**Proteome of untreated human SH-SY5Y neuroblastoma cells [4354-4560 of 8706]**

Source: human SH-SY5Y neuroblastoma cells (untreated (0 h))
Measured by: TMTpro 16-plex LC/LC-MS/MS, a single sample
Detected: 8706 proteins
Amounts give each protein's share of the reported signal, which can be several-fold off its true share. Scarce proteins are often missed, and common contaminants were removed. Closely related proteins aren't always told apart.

ROR2 (Tyrosine-protein kinase transmembrane receptor ROR2); 24 ppm
TBC1D24 (TBC1 domain family member 24); 24 ppm
WNK3 (Serine/threonine-protein kinase WNK3); 24 ppm
RTF2 (Replication termination factor 2); 24 ppm
SH3BP4 (SH3 domain-binding protein 4); 24 ppm
Q9P0B4 (HSPC267); 24 ppm
TOM1L2 (TOM1-like protein 2); 24 ppm
NDUFB6 (NADH dehydrogenase [ubiquinone] 1 beta subcomplex subunit 6); 24 ppm
ARFGAP2 (ADP-ribosylation factor GTPase-activating protein 2); 24 ppm
CNOT3 (CCR4-NOT transcription complex subunit 3); 24 ppm
DLGAP5 (Disks large-associated protein 5); 24 ppm
RABL2A (Rab-like protein 2A); 24 ppm
RHOG (Rho-related GTP-binding protein RhoG); 24 ppm
B4DQA3 (cDNA FLJ58603, highly similar to Actin-binding LIM protein 1); 24 ppm
SYNJ1 (Synaptojanin-1); 24 ppm
PDSS1 (All trans-polyprenyl-diphosphate synthase PDSS1); 24 ppm
CBR3 (Carbonyl reductase [NADPH] 3); 24 ppm
USP3 (Ubiquitin carboxyl-terminal hydrolase 3); 24 ppm
GALK1 (Galactokinase); 24 ppm
KCTD10 (BTB/POZ domain-containing adapter for CUL3-mediated RhoA degradation protein 3); 24 ppm
MACO1 (Macoilin); 24 ppm
GPX4 (Phospholipid hydroperoxide glutathione peroxidase GPX4); 24 ppm
VPS33B (Vacuolar protein sorting-associated protein 33B); 24 ppm
ANKRD30A (Ankyrin repeat domain-containing protein 30A); 24 ppm
PFKFB2 (6-phosphofructo-2-kinase/fructose-2,6-bisphosphatase 2); 24 ppm
EZH2 (Histone-lysine N-methyltransferase EZH2); 24 ppm
CCDC12 (Coiled-coil domain-containing protein 12); 24 ppm
SUPV3L1 (ATP-dependent RNA helicase SUPV3L1, mitochondrial); 24 ppm
METTL2B (tRNA N(3)-cytidine methyltransferase METTL2B); 24 ppm
ASPH (Aspartyl/asparaginyl beta-hydroxylase); 24 ppm
THOC3 (THO complex subunit 3); 24 ppm
GBE1 (1,4-alpha-glucan-branching enzyme); 24 ppm
METTL16 (RNA N(6)-adenosine-methyltransferase METTL16); 24 ppm
HDAC4 (Histone deacetylase 4); 24 ppm
CETN3 (Centrin-3); 24 ppm
CAMKK2 (Calcium/calmodulin-dependent protein kinase kinase 2); 24 ppm
IDUA (Alpha-L-iduronidase); 24 ppm
MLYCD (Malonyl-CoA decarboxylase, mitochondrial); 24 ppm
PACS2 (Phosphofurin acidic cluster sorting protein 2); 24 ppm
SNCB (Beta-synuclein); 24 ppm
CFAP298 (Cilia- and flagella-associated protein 298); 24 ppm
EHD3 (EH domain-containing protein 3); 24 ppm
OTUD7B (OTU domain-containing protein 7B); 24 ppm
CCDC90B (Coiled-coil domain-containing protein 90B, mitochondrial); 24 ppm
TTC12 (Tetratricopeptide repeat protein 12); 24 ppm
PLCXD3 (PI-PLC X domain-containing protein 3); 24 ppm
TNRC6C (Trinucleotide repeat-containing gene 6C protein); 24 ppm
MYO9A (Unconventional myosin-IXa); 24 ppm
TBC1D10B (TBC1 domain family member 10B); 24 ppm
NGDN (Neuroguidin); 24 ppm
ANAPC1 (Anaphase-promoting complex subunit 1); 24 ppm
TIAM1 (Rho guanine nucleotide exchange factor TIAM1); 24 ppm
GOLGA3 (Golgin subfamily A member 3); 24 ppm
ZFYVE16 (Zinc finger FYVE domain-containing protein 16); 24 ppm
FKBP9 (Peptidyl-prolyl cis-trans isomerase FKBP9); 24 ppm
FKBP11 (Peptidyl-prolyl cis-trans isomerase FKBP11); 24 ppm
HDAC7 (Histone deacetylase 7); 24 ppm
FABP3 (Fatty acid-binding protein, heart); 24 ppm
GUF1 (Translation factor GUF1, mitochondrial); 24 ppm
UBR1 (E3 ubiquitin-protein ligase UBR1); 24 ppm
WDR76 (WD repeat-containing protein 76); 24 ppm
PRKAA1 (5'-AMP-activated protein kinase catalytic subunit alpha-1); 24 ppm
ODF2 (Outer dense fiber protein 2); 24 ppm
NSD1 (Histone-lysine N-methyltransferase, H3 lysine-36 specific); 24 ppm
STK38L (Serine/threonine-protein kinase 38-like); 24 ppm
LENG1 (Leukocyte receptor cluster member 1); 24 ppm
EVL (Ena/VASP-like protein); 24 ppm
LNPEP (Leucyl-cystinyl aminopeptidase); 23 ppm
POLE (DNA polymerase epsilon catalytic subunit A); 23 ppm
RBSN (Rabenosyn-5); 23 ppm
RLIM (E3 ubiquitin-protein ligase RLIM); 23 ppm
IFT88 (Intraflagellar transport protein 88 homolog); 23 ppm
FADD (FAS-associated death domain protein); 23 ppm
HDGFL3 (Hepatoma-derived growth factor-related protein 3); 23 ppm
PFDN4 (Prefoldin subunit 4); 23 ppm
CAPZA1 (F-actin-capping protein subunit alpha-1); 23 ppm
ARAP3 (Arf-GAP with Rho-GAP domain, ANK repeat and PH domain-containing protein 3); 23 ppm
UAP1L1 (UDP-N-acetylhexosamine pyrophosphorylase-like protein 1); 23 ppm
DIPK1B (Divergent protein kinase domain 1B); 23 ppm
BLOC1S5 (Biogenesis of lysosome-related organelles complex 1 subunit 5); 23 ppm
RPP38 (Ribonuclease P protein subunit p38); 23 ppm
NXT2 (NTF2-related export protein 2); 23 ppm
TTF1 (Transcription termination factor 1); 23 ppm
NR2F6 (Nuclear receptor subfamily 2 group F member 6); 23 ppm
WIPF2 (WAS/WASL-interacting protein family member 2); 23 ppm
CERT1 (Ceramide transfer protein); 23 ppm
CCDC88C (Protein Daple); 23 ppm
EFHD2 (EF-hand domain-containing protein D2); 23 ppm
GALM (Galactose mutarotase); 23 ppm
ZNRF2 (E3 ubiquitin-protein ligase ZNRF2); 23 ppm
STMN3 (Stathmin-3); 23 ppm
STK4 (Serine/threonine-protein kinase 4); 23 ppm
CDC25C (M-phase inducer phosphatase 3); 23 ppm
SENP5 (Sentrin-specific protease 5); 23 ppm
FYCO1 (FYVE and coiled-coil domain-containing protein 1); 23 ppm
EPHB4 (Ephrin type-B receptor 4); 23 ppm
CLK2 (Dual specificity protein kinase CLK2); 23 ppm
ALDH1L2 (Mitochondrial 10-formyltetrahydrofolate dehydrogenase); 23 ppm
METTL2A (tRNA N(3)-cytidine methyltransferase METTL2A); 23 ppm
GCDH (Glutaryl-CoA dehydrogenase, mitochondrial); 23 ppm
CUX2 (Homeobox protein cut-like 2); 23 ppm
KIF3A (Kinesin-like protein KIF3A); 23 ppm
MSL1 (Male-specific lethal 1 homolog); 23 ppm
UNC13B (Protein unc-13 homolog B); 23 ppm
LPIN1 (Phosphatidate phosphatase LPIN1); 23 ppm
A0A087WT57 (Uncharacterized protein); 23 ppm
AFG2B (ATPase family gene 2 protein homolog B); 23 ppm
UIMC1 (BRCA1-A complex subunit RAP80); 23 ppm
POLR3C (DNA-directed RNA polymerase III subunit RPC3); 23 ppm
PEG10 (Retrotransposon-derived protein PEG10); 23 ppm
ANKZF1 (tRNA endonuclease ANKZF1); 23 ppm
CD276 (CD276 antigen); 23 ppm
TCF20 (Transcription factor 20); 23 ppm
GMPPA (Mannose-1-phosphate guanylyltransferase regulatory subunit alpha); 23 ppm
POLGARF (POLG alternative reading frame); 23 ppm
NRGN (Neurogranin); 23 ppm
STIM1 (Stromal interaction molecule 1); 23 ppm
NF2 (Merlin); 23 ppm
RBM33 (RNA-binding protein 33); 23 ppm
MTERF3 (Transcription termination factor 3, mitochondrial); 23 ppm
GSDME (Gasdermin-E); 23 ppm
ADD3 (Gamma-adducin); 23 ppm
CAND2 (Cullin-associated NEDD8-dissociated protein 2); 23 ppm
GSK3B (Glycogen synthase kinase-3 beta); 23 ppm
ATR (Serine/threonine-protein kinase ATR); 23 ppm
IQGAP3 (Ras GTPase-activating-like protein IQGAP3); 23 ppm
MAFG (Transcription factor MafG); 23 ppm
E2F3 (Transcription factor E2F3); 23 ppm
DHRS4 (Dehydrogenase/reductase SDR family member 4); 23 ppm
HEATR5A (HEAT repeat-containing protein 5A); 23 ppm
NDUFC1 (NADH dehydrogenase [ubiquinone] 1 subunit C1, mitochondrial); 23 ppm
TRIM2 (Tripartite motif-containing protein 2); 23 ppm
OSBPL7 (Oxysterol-binding protein-related protein 7); 23 ppm
GFOD2 (Glucose-fructose oxidoreductase domain-containing protein 2); 23 ppm
DNPEP (Aspartyl aminopeptidase); 23 ppm
ITGA6 (Integrin alpha-6); 23 ppm
SAP30L (Histone deacetylase complex subunit SAP30L); 23 ppm
LACTB2 (Endoribonuclease LACTB2); 23 ppm
COA1 (Cytochrome c oxidase assembly factor 1 homolog); 23 ppm
IKBKB (Inhibitor of nuclear factor kappa-B kinase subunit beta); 23 ppm
ANKRD44 (Serine/threonine-protein phosphatase 6 regulatory ankyrin repeat subunit B); 23 ppm
HOOK1 (Protein Hook homolog 1); 23 ppm
PLK1 (Serine/threonine-protein kinase PLK1); 23 ppm
SORL1 (Sortilin-related receptor); 23 ppm
BCORL1 (BCL-6 corepressor-like protein 1); 23 ppm
FBXW9 (F-box/WD repeat-containing protein 9); 23 ppm
NANP (N-acylneuraminate-9-phosphatase); 23 ppm
GPC1 (Glypican-1); 23 ppm
LEMD3 (Inner nuclear membrane protein Man1); 23 ppm
GPC1_241375212_599aa; 23 ppm
DHODH (Dihydroorotate dehydrogenase (quinone), mitochondrial); 23 ppm
VCPIP1 (Deubiquitinating protein VCPIP1); 23 ppm
CDC34 (Ubiquitin-conjugating enzyme E2 R1); 23 ppm
POLB (DNA polymerase beta); 23 ppm
BLOC1S1 (Biogenesis of lysosome-related organelles complex 1 subunit 1); 23 ppm
PPFIBP1 (Liprin-beta-1); 23 ppm
LAMA2 (Laminin subunit alpha-2); 23 ppm
RNF123 (E3 ubiquitin-protein ligase RNF123); 23 ppm
ULK3 (Serine/threonine-protein kinase ULK3); 23 ppm
TRIM3 (Tripartite motif-containing protein 3); 23 ppm
SLC4A2 (Anion exchange protein 2); 23 ppm
KCTD1 (BTB/POZ domain-containing protein KCTD1); 23 ppm
ANTXR2 (Anthrax toxin receptor 2); 23 ppm
PCYT1B (Choline-phosphate cytidylyltransferase B); 22 ppm
IL17RA (Interleukin-17 receptor A); 22 ppm
DENND1A (DENN domain-containing protein 1A); 22 ppm
PNKP (Bifunctional polynucleotide phosphatase/kinase); 22 ppm
ZNF623 (Zinc finger protein 623); 22 ppm
EPC2 (Enhancer of polycomb homolog 2); 22 ppm
RRAGC (Ras-related GTP-binding protein C); 22 ppm
SORBS1 (Sorbin and SH3 domain-containing protein 1); 22 ppm
NDUFA13 (NADH dehydrogenase [ubiquinone] 1 alpha subcomplex subunit 13); 22 ppm
STK10 (Serine/threonine-protein kinase 10); 22 ppm
AUTS2 (Autism susceptibility gene 2 protein); 22 ppm
NOS1AP (Carboxyl-terminal PDZ ligand of neuronal nitric oxide synthase protein); 22 ppm
TYMS (Thymidylate synthase); 22 ppm
PRDM2 (PR domain zinc finger protein 2); 22 ppm
HEBP1 (Heme-binding protein 1); 22 ppm
ZNF512B (Zinc finger protein 512B); 22 ppm
FARP2 (FERM, ARHGEF and pleckstrin domain-containing protein 2); 22 ppm
PALS1 (Protein PALS1); 22 ppm
TBC1D1 (TBC1 domain family member 1); 22 ppm
MEX3B (RNA-binding protein MEX3B); 22 ppm
RIC8A (Chaperone Ric-8A); 22 ppm
CADM1 (Cell adhesion molecule 1); 22 ppm
NRBP1 (Nuclear receptor-binding protein); 22 ppm
MLLT1 (Protein ENL); 22 ppm
TSC1 (Hamartin); 22 ppm
EDRF1 (Erythroid differentiation-related factor 1); 22 ppm
HDAC5 (Histone deacetylase 5); 22 ppm
WBP4 (WW domain-binding protein 4); 22 ppm
FAM193A (Protein FAM193A); 22 ppm
TIA1 (Cytotoxic granule associated RNA binding protein TIA1); 22 ppm
PGGT1B (Geranylgeranyl transferase type-1 subunit beta); 22 ppm
BEGAIN (Brain-enriched guanylate kinase-associated protein); 22 ppm
TWF2 (Twinfilin-2); 22 ppm
PCNT (Pericentrin); 22 ppm
NOSIP (Nitric oxide synthase-interacting protein); 22 ppm
SETD7 (Histone-lysine N-methyltransferase SETD7); 22 ppm
FABP5 (Fatty acid-binding protein 5); 22 ppm
N4BP2L2 (NEDD4-binding protein 2-like 2); 22 ppm
ECD (Protein ecdysoneless homolog); 22 ppm
EIF4E2 (Eukaryotic translation initiation factor 4E type 2); 22 ppm
PTCD1 (Pentatricopeptide repeat-containing protein 1, mitochondrial); 22 ppm
COMMD7 (COMM domain-containing protein 7); 22 ppm
ARK2N (Protein ARK2N); 22 ppm
PTGR2 (Prostaglandin reductase 2); 22 ppm